## Sus scrofa A0A8D1K9Y2 (Major vault protein)

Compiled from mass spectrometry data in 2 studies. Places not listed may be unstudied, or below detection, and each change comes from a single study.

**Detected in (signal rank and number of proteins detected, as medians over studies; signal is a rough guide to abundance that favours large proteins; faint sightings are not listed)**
- small intestine submucosa  #150 of 1300 (1 study)
- vocal fold  #510 of 1600 (1 study)

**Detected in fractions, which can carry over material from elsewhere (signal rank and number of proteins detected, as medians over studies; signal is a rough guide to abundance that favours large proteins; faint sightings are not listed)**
- oviductal fluid, extracellular vesicles  #23 of 180 (1 study)